Title: DAD1 (Dolichyl-diphosphooligosaccharide--protein glycosyltransferase subunit DAD1), Bos taurus [Q5E9C2]

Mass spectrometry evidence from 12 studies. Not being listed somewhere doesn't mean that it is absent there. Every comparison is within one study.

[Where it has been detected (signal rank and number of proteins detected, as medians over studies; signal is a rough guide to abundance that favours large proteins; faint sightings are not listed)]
- granulosa cells — no. 270 of 4100 (1 study)
- cumulus cells — no. 370 of 2100 (1 study)
- blastocyst — no. 490 of 2300 (1 study)
- milk somatic cells — no. 800 of 1500 (1 study)
- testis — no. 1400 of 4400 (1 study)
- endometrial epithelial cells — no. 900 of 1700 (1 study)
- 8-12 cell embryo — no. 930 of 1600 (1 study)
- kidney — no. 1800 of 5200 (1 study)
- embryo — no. 1100 of 1700 (1 study)
- myoblasts — no. 2100 of 4800 (1 study)
- rumen epithelium — no. 1800 of 3000 (1 study)

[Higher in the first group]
- high plane of nutrition vs moderate plane of nutrition [anterior pituitary gland of 21-week-old Angus heifer calves]: 1.5x (n=12)